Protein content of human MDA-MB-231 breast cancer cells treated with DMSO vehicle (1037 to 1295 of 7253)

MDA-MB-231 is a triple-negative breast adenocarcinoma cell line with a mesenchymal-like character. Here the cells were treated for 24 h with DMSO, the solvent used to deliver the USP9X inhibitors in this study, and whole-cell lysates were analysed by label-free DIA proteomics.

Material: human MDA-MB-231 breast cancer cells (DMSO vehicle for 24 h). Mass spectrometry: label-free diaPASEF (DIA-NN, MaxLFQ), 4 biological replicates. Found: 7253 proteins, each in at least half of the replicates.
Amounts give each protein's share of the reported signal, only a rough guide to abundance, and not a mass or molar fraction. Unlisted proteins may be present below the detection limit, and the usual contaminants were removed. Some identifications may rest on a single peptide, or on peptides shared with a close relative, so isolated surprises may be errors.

1037. RPL7L1 (Ribosomal protein uL30-like); 170 ppm
1038. NAT10 (RNA cytidine acetyltransferase); 170 ppm
1039. AP1M1 (AP-1 complex subunit mu-1); 170 ppm
1040. PPP6C (Serine/threonine-protein phosphatase 6 catalytic subunit); 170 ppm
1041. PRKAR1A (cAMP-dependent protein kinase type I-alpha regulatory subunit); 170 ppm
1042. TTC1 (Tetratricopeptide repeat protein 1); 170 ppm
1043. CNN2 (Calponin-2); 170 ppm
1044. DPP3 (Dipeptidyl peptidase 3); 170 ppm
1045. KLC1 (Kinesin light chain 1); 170 ppm
1046. PPIL1 (Peptidyl-prolyl cis-trans isomerase-like 1); 170 ppm
1047. EMC1 (ER membrane protein complex subunit 1); 170 ppm
1048. ATP1B3 (Sodium/potassium-transporting ATPase subunit beta-3); 170 ppm
1049. NOLC1 (Nucleolar and coiled-body phosphoprotein 1); 170 ppm
1050. EIF4B (Eukaryotic translation initiation factor 4B); 170 ppm
1051. MAPK1 (Mitogen-activated protein kinase 1); 170 ppm
1052. CAPN1 (Calpain-1 catalytic subunit); 170 ppm
1053. CHORDC1 (Cysteine and histidine-rich domain-containing protein 1); 170 ppm
1054. LUC7L/LUC7L2 (Putative RNA-binding protein Luc7-like 1); 170 ppm
1055. CPSF7 (Cleavage and polyadenylation specificity factor subunit 7); 170 ppm
1056. ZYX (Zyxin); 170 ppm
1057. CZIB (CXXC motif containing zinc binding protein); 170 ppm
1058. SPANXD/SPANXC (Sperm protein associated with the nucleus on the X chromosome D); 170 ppm
1059. PRKAR2A (cAMP-dependent protein kinase type II-alpha regulatory subunit); 170 ppm
1060. RBM4B/RBM4 (RNA-binding protein 4B); 170 ppm
1061. NDUFS2 (NADH dehydrogenase [ubiquinone] iron-sulfur protein 2, mitochondrial); 170 ppm
1062. HLA-B/HLA-H/HLA-A/… (HLA class I histocompatibility antigen, B alpha chain); 170 ppm
1063. ATP5MK (ATP synthase F(0) complex subunit k, mitochondrial); 170 ppm
1064. CBR3/CBR1 (Carbonyl reductase [NADPH] 3); 170 ppm
1065. TMEM245 (Transmembrane protein 245); 170 ppm
1066. CTTN (Src substrate cortactin); 170 ppm
1067. PRPF8 (Pre-mRNA-processing-splicing factor 8); 170 ppm
1068. S100A4 (Protein S100-A4); 170 ppm
1069. SDCBP (Syntenin-1); 170 ppm
1070. NEDD4L (E3 ubiquitin-protein ligase NEDD4-like); 170 ppm
1071. COPS3 (COP9 signalosome complex subunit 3); 170 ppm
1072. CNBP (CCHC-type zinc finger nucleic acid binding protein); 170 ppm
1073. SUCLG1 (Succinate--CoA ligase [ADP/GDP-forming] subunit alpha, mitochondrial); 170 ppm
1074. ADGRE5 (Adhesion G protein-coupled receptor E5); 170 ppm
1075. DRAP1 (Dr1-associated corepressor); 170 ppm
1076. HADH (Hydroxyacyl-coenzyme A dehydrogenase, mitochondrial); 170 ppm
1077. RHEB (GTP-binding protein Rheb); 170 ppm
1078. UBE2K (Ubiquitin-conjugating enzyme E2 K); 170 ppm
1079. KPNA3/KPNA4 (Importin subunit alpha-4); 170 ppm
1080. PRKACA/PRKACB (cAMP-dependent protein kinase catalytic subunit alpha); 170 ppm
1081. VPS4B/FIGNL1/VPS4A (Vacuolar protein sorting-associated protein 4B); 170 ppm
1082. PPP3CB/PPP3CA (Serine/threonine-protein phosphatase 2B catalytic subunit beta isoform); 170 ppm
1083. MRTO4 (mRNA turnover protein 4 homolog); 170 ppm
1084. PSPC1 (Paraspeckle component 1); 170 ppm
1085. CSTF3 (Cleavage stimulation factor subunit 3); 170 ppm
1086. ELOVL5 (Very long chain fatty acid elongase 5); 160 ppm
1087. LIMA1 (LIM domain and actin-binding protein 1); 160 ppm
1088. BLTP2 (Bridge-like lipid transfer protein family member 2); 160 ppm
1089. PTPN1 (Tyrosine-protein phosphatase non-receptor type 1); 160 ppm
1090. RRAS/RRAS2 (Ras-related protein R-Ras); 160 ppm
1091. ZNF207 (BUB3-interacting and GLEBS motif-containing protein ZNF207); 160 ppm
1092. CARHSP1 (Calcium-regulated heat-stable protein 1); 160 ppm
1093. GPRC5A (Retinoic acid-induced protein 3); 160 ppm
1094. GCLM (Glutamate--cysteine ligase regulatory subunit); 160 ppm
1095. PBDC1 (Protein PBDC1); 160 ppm
1096. BAG2 (BAG family molecular chaperone regulator 2); 160 ppm
1097. PSMD5 (26S proteasome non-ATPase regulatory subunit 5); 160 ppm
1098. MSH6 (DNA mismatch repair protein Msh6); 160 ppm
1099. ANXA7 (Annexin A7); 160 ppm
1100. MRPL43 (Large ribosomal subunit protein mL43); 160 ppm
1101. SF3A1 (Splicing factor 3A subunit 1); 160 ppm
1102. CASP6 (Caspase-6); 160 ppm
1103. ARL8A/ARL8B (ADP-ribosylation factor-like protein 8A); 160 ppm
1104. CCN1 (CCN family member 1); 160 ppm
1105. DIAPH1 (Protein diaphanous homolog 1); 160 ppm
1106. PQBP1 (Polyglutamine-binding protein 1); 160 ppm
1107. MCM7 (DNA replication licensing factor MCM7); 160 ppm
1108. FUBP1 (Far upstream element-binding protein 1); 160 ppm
1109. PNN (Pinin); 160 ppm
1110. THRAP3 (Thyroid hormone receptor-associated protein 3); 160 ppm
1111. BPNT1 (3'(2'),5'-bisphosphate nucleotidase 1); 160 ppm
1112. PPP2R5D (Serine/threonine-protein phosphatase 2A 56 kDa regulatory subunit delta isoform); 160 ppm
1113. KRR1 (KRR1 small subunit processome component homolog); 160 ppm
1114. BLVRA (Biliverdin reductase A); 160 ppm
1115. NDUFV2 (NADH dehydrogenase [ubiquinone] flavoprotein 2, mitochondrial); 160 ppm
1116. KIF2C (Kinesin-like protein KIF2C); 160 ppm
1117. SMC2 (Structural maintenance of chromosomes protein 2); 160 ppm
1118. TUBG1 (Tubulin gamma-1 chain); 160 ppm
1119. SSR3 (Translocon-associated protein subunit gamma); 160 ppm
1120. DDX42 (ATP-dependent RNA helicase DDX42); 160 ppm
1121. MLEC (Malectin); 160 ppm
1122. TBCB (Tubulin-folding cofactor B); 160 ppm
1123. STT3A (Dolichyl-diphosphooligosaccharide--protein glycosyltransferase subunit STT3A); 160 ppm
1124. TXNDC9 (Thioredoxin domain-containing protein 9); 160 ppm
1125. RNPS1 (RNA-binding protein with serine-rich domain 1); 160 ppm
1126. VRK1 (Serine/threonine-protein kinase VRK1); 160 ppm
1127. KPNA7 (Importin subunit alpha-8); 160 ppm
1128. TMED2 (Transmembrane emp24 domain-containing protein 2); 160 ppm
1129. SEC13 (Protein SEC13 homolog); 160 ppm
1130. CLTA (Clathrin light chain A); 160 ppm
1131. PIN4 (Peptidyl-prolyl cis-trans isomerase NIMA-interacting 4); 160 ppm
1132. BOP1 (Ribosome biogenesis protein BOP1); 160 ppm
1133. PHGDH (D-3-phosphoglycerate dehydrogenase); 160 ppm
1134. CLNS1A (Methylosome subunit pICln); 160 ppm
1135. CAVIN3 (Caveolae-associated protein 3); 160 ppm
1136. MAPK3/MAPK1 (Mitogen-activated protein kinase 3); 160 ppm
1137. DDX46 (Probable ATP-dependent RNA helicase DDX46); 160 ppm
1138. MCM2 (DNA replication licensing factor MCM2); 150 ppm
1139. STT3B (Dolichyl-diphosphooligosaccharide--protein glycosyltransferase subunit STT3B); 150 ppm
1140. EBP (3-beta-hydroxysteroid-Delta(8),Delta(7)-isomerase); 150 ppm
1141. SEPTIN11 (Septin-11); 150 ppm
1142. ARHGAP1 (Rho GTPase-activating protein 1); 150 ppm
1143. OCIAD1 (OCIA domain-containing protein 1); 150 ppm
1144. SF3A3 (Splicing factor 3A subunit 3); 150 ppm
1145. HNRNPUL2 (Heterogeneous nuclear ribonucleoprotein U-like protein 2); 150 ppm
1146. UFM1 (Ubiquitin-fold modifier 1); 150 ppm
1147. NAA25 (N-alpha-acetyltransferase 25, NatB auxiliary subunit); 150 ppm
1148. UCHL3 (Ubiquitin carboxyl-terminal hydrolase isozyme L3); 150 ppm
1149. CKAP5 (Cytoskeleton-associated protein 5); 150 ppm
1150. CBX1 (Chromobox protein homolog 1); 150 ppm
1151. PPP1CB (Serine/threonine-protein phosphatase PP1-beta catalytic subunit); 150 ppm
1152. HEBP1 (Heme-binding protein 1); 150 ppm
1153. HSD17B4 (Peroxisomal multifunctional enzyme type 2); 150 ppm
1154. SAP18 (Histone deacetylase complex subunit SAP18); 150 ppm
1155. TMEM176B (Transmembrane protein 176B); 150 ppm, detected in 2 of 4
1156. POLE3 (DNA polymerase epsilon subunit 3); 150 ppm
1157. MAPK13/MAPK8/MAPK9/… (Mitogen-activated protein kinase 13); 150 ppm, detected in 3 of 4
1158. SFPQ/NONO (Splicing factor, proline- and glutamine-rich); 150 ppm
1159. AP1B1 (AP-1 complex subunit beta-1); 150 ppm
1160. ARFIP1 (Arfaptin-1); 150 ppm
1161. TYMS (Thymidylate synthase); 150 ppm
1162. BCLAF1 (Bcl-2-associated transcription factor 1); 150 ppm
1163. PHF5A (PHD finger-like domain-containing protein 5A); 150 ppm
1164. NRAS/KRAS (GTPase NRas); 150 ppm
1165. TAX1BP3 (Tax1-binding protein 3); 150 ppm
1166. WARS1 (Tryptophan--tRNA ligase, cytoplasmic); 150 ppm
1167. PRPF6 (Pre-mRNA-processing factor 6); 150 ppm
1168. ZSCAN21 (Zinc finger and SCAN domain-containing protein 21); 150 ppm, detected in 3 of 4
1169. COPE (Coatomer subunit epsilon); 150 ppm
1170. CISD2 (CDGSH iron-sulfur domain-containing protein 2); 150 ppm
1171. SART1 (U4/U6.U5 tri-snRNP-associated protein 1); 150 ppm
1172. RDH11 (Retinol dehydrogenase 11); 150 ppm
1173. DKC1 (H/ACA ribonucleoprotein complex subunit DKC1); 150 ppm
1174. TRAM1 (Translocating chain-associated membrane protein 1); 150 ppm
1175. LYAR (Cell growth-regulating nucleolar protein); 150 ppm
1176. ALDH18A1 (Delta-1-pyrroline-5-carboxylate synthase); 150 ppm
1177. PPP1R12A (Protein phosphatase 1 regulatory subunit 12A); 150 ppm
1178. IMPA1 (Inositol monophosphatase 1); 150 ppm
1179. ATP5F1D (ATP synthase F(1) complex subunit delta, mitochondrial); 150 ppm
1180. MRPS23 (Small ribosomal subunit protein mS23); 150 ppm
1181. PPME1 (Protein phosphatase methylesterase 1); 150 ppm
1182. TMEM167A (Protein kish-A); 150 ppm
1183. AP1G1 (AP-1 complex subunit gamma-1); 150 ppm
1184. NSFL1C (NSFL1 cofactor p47); 150 ppm
1185. CRBN (Protein cereblon); 150 ppm
1186. SART3 (Spliceosome associated factor 3, U4/U6 recycling protein); 150 ppm
1187. TES (Testin); 150 ppm
1188. UQCRFS1 (Cytochrome b-c1 complex subunit Rieske, mitochondrial); 150 ppm
1189. AP3D1 (AP-3 complex subunit delta-1); 150 ppm
1190. TWF2 (Twinfilin-2); 150 ppm
1191. PDE12 (2',5'-phosphodiesterase 12); 150 ppm
1192. USO1 (General vesicular transport factor p115); 150 ppm
1193. ARL6IP5 (PRA1 family protein 3); 150 ppm
1194. IDI1 (Isopentenyl-diphosphate Delta-isomerase 1); 150 ppm
1195. PITPNB (Phosphatidylinositol transfer protein beta isoform); 150 ppm
1196. SNX3/SNX12 (Sorting nexin-3); 150 ppm
1197. BAG6 (Large proline-rich protein BAG6); 150 ppm
1198. SPAG5 (Sperm-associated antigen 5); 150 ppm
1199. GIPC1 (PDZ domain-containing protein GIPC1); 150 ppm
1200. GNA11/GNAQ (Guanine nucleotide-binding protein subunit alpha-11); 150 ppm
1201. PAPSS2 (Bifunctional 3'-phosphoadenosine 5'-phosphosulfate synthase 2); 150 ppm
1202. PLD3 (5'-3' exonuclease PLD3); 150 ppm
1203. CTNNBL1 (Beta-catenin-like protein 1); 150 ppm
1204. TMCO1 (Calcium load-activated calcium channel); 150 ppm
1205. OSTC (Oligosaccharyltransferase complex subunit OSTC); 150 ppm
1206. MICAL2 ([F-actin]-monooxygenase MICAL2); 150 ppm
1207. SRPK2/SRPK1 (SRSF protein kinase 2); 140 ppm
1208. BZW2 (eIF5-mimic protein 1); 140 ppm
1209. EIF1AX (Eukaryotic translation initiation factor 1A, X-chromosomal); 140 ppm
1210. SMC4 (Structural maintenance of chromosomes protein 4); 140 ppm
1211. PYCR2 (Pyrroline-5-carboxylate reductase 2); 140 ppm
1212. FAM50A (Protein FAM50A); 140 ppm
1213. PPAT (Amidophosphoribosyltransferase); 140 ppm
1214. SRRM2 (Serine/arginine repetitive matrix protein 2); 140 ppm
1215. ETFA (Electron transfer flavoprotein subunit alpha, mitochondrial); 140 ppm
1216. ARHGEF1 (Rho guanine nucleotide exchange factor 1); 140 ppm
1217. TIMM50 (Mitochondrial import inner membrane translocase subunit TIM50); 140 ppm
1218. SRRT (Serrate RNA effector molecule homolog); 140 ppm
1219. TMOD3 (Tropomodulin-3); 140 ppm
1220. RRS1 (Ribosome biogenesis regulatory protein homolog); 140 ppm
1221. IGFBP7 (Insulin-like growth factor-binding protein 7); 140 ppm
1222. AIMP1 (Aminoacyl tRNA synthase complex-interacting multifunctional protein 1); 140 ppm
1223. ACADVL (Very long-chain specific acyl-CoA dehydrogenase, mitochondrial); 140 ppm
1224. EXOSC4 (Exosome complex component RRP41); 140 ppm
1225. PTPN11 (Tyrosine-protein phosphatase non-receptor type 11); 140 ppm
1226. RFC5 (Replication factor C subunit 5); 140 ppm
1227. DBN1 (Drebrin); 140 ppm
1228. DHX29 (ATP-dependent RNA helicase DHX29); 140 ppm
1229. SGPL1 (Sphingosine-1-phosphate lyase 1); 140 ppm
1230. AQR (RNA helicase aquarius); 140 ppm
1231. SHPRH (E3 ubiquitin-protein ligase SHPRH); 140 ppm, detected in 3 of 4
1232. CD55 (Complement decay-accelerating factor); 140 ppm
1233. PACSIN2 (Protein kinase C and casein kinase substrate in neurons protein 2); 140 ppm
1234. SYPL1 (Synaptophysin-like protein 1); 140 ppm
1235. NCAPG (Condensin complex subunit 3); 140 ppm
1236. PABPN1 (Polyadenylate-binding protein 2); 140 ppm
1237. KPNA6 (Importin subunit alpha-7); 140 ppm
1238. NAA16/NAA15 (N-alpha-acetyltransferase 16, NatA auxiliary subunit); 140 ppm
1239. PSMG1 (Proteasome assembly chaperone 1); 140 ppm
1240. LARP1 (La-related protein 1); 140 ppm
1241. MT-ATP6 (ATP synthase F(0) complex subunit a); 140 ppm
1242. HSPA4L/HSPA4/HSPH1 (Heat shock 70 kDa protein 4L); 140 ppm
1243. ABCF2 (ATP-binding cassette sub-family F member 2); 140 ppm
1244. STAU1 (Double-stranded RNA-binding protein Staufen homolog 1); 140 ppm
1245. QKI (KH domain-containing RNA-binding protein QKI); 140 ppm
1246. AIFM1 (Apoptosis-inducing factor 1, mitochondrial); 140 ppm
1247. TBL3 (Transducin beta-like protein 3); 140 ppm
1248. KIF15 (Kinesin-like protein KIF15); 140 ppm
1249. TRMT10C (tRNA methyltransferase 10 homolog C); 140 ppm
1250. COPS2 (COP9 signalosome complex subunit 2); 140 ppm
1251. TOMM20 (Mitochondrial import receptor subunit TOM20 homolog); 140 ppm
1252. COPG2/COPG1 (Coatomer subunit gamma-2); 140 ppm
1253. NCAPD2 (Condensin complex subunit 1); 140 ppm
1254. TIGAR (Fructose-2,6-bisphosphatase TIGAR); 140 ppm
1255. DNAJC8 (DnaJ homolog subfamily C member 8); 140 ppm
1256. CTBP1 (C-terminal-binding protein 1); 140 ppm
1257. HINT1 (Adenosine 5'-monophosphoramidase HINT1); 140 ppm
1258. RAB5IF (GEL complex subunit OPTI); 140 ppm
1259. WDR3 (WD repeat-containing protein 3); 140 ppm
1260. UBR4 (E3 ubiquitin-protein ligase UBR4); 140 ppm
1261. SEPTIN6/SEPTIN8/SEPTIN11 (Septin-6); 140 ppm
1262. SUPT5H (Transcription elongation factor SPT5); 140 ppm
1263. GSN (Gelsolin); 140 ppm
1264. ERP44 (Endoplasmic reticulum resident protein 44); 140 ppm
1265. SLC7A1 (High affinity cationic amino acid transporter 1); 140 ppm
1266. EHD4/EHD1 (EH domain-containing protein 4); 140 ppm
1267. LSM8 (U6 snRNA-associated Sm-like protein LSm8); 140 ppm
1268. PPID (Peptidyl-prolyl cis-trans isomerase D); 140 ppm
1269. TBCK (TBC domain-containing protein kinase-like protein); 140 ppm, detected in 2 of 4
1270. SNX2/SNX1 (Sorting nexin-2); 140 ppm
1271. CIRBP (Cold-inducible RNA-binding protein); 140 ppm
1272. GNAI3 (Guanine nucleotide-binding protein G(i) subunit alpha-3); 140 ppm
1273. GRHPR (Glyoxylate reductase/hydroxypyruvate reductase); 140 ppm
1274. WDR82 (WD repeat-containing protein 82); 140 ppm
1275. CHCHD3 (MICOS complex subunit MIC19); 140 ppm
1276. PC (Pyruvate carboxylase, mitochondrial); 140 ppm
1277. ACSL3 (Fatty acid CoA ligase Acsl3); 140 ppm
1278. DDAH1 (N(G),N(G)-dimethylarginine dimethylaminohydrolase 1); 140 ppm
1279. SRPRB (Signal recognition particle receptor subunit beta); 140 ppm
1280. NPM3 (Nucleoplasmin-3); 140 ppm
1281. ABCD3 (ATP-binding cassette sub-family D member 3); 140 ppm
1282. RPF2 (Ribosome production factor 2 homolog); 140 ppm
1283. ACO2 (Aconitate hydratase, mitochondrial); 140 ppm
1284. MAPK14 (Mitogen-activated protein kinase 14); 130 ppm
1285. NDUFAF2 (NADH dehydrogenase [ubiquinone] 1 alpha subcomplex assembly factor 2); 130 ppm
1286. FARSB (Phenylalanine--tRNA ligase beta subunit); 130 ppm
1287. JTB (Protein JTB); 130 ppm
1288. OGA (Protein O-GlcNAcase); 130 ppm
1289. CCAR2 (Cell cycle and apoptosis regulator protein 2); 130 ppm
1290. CDC5L (Cell division cycle 5-like protein); 130 ppm
1291. SLC43A3 (Equilibrative nucleobase transporter 1); 130 ppm
1292. DLG1 (Disks large homolog 1); 130 ppm
1293. PDCD6 (Programmed cell death protein 6); 130 ppm
1294. TMEM97 (Sigma intracellular receptor 2); 130 ppm
1295. SMARCC2/SMARCC1 (SWI/SNF complex subunit SMARCC2); 130 ppm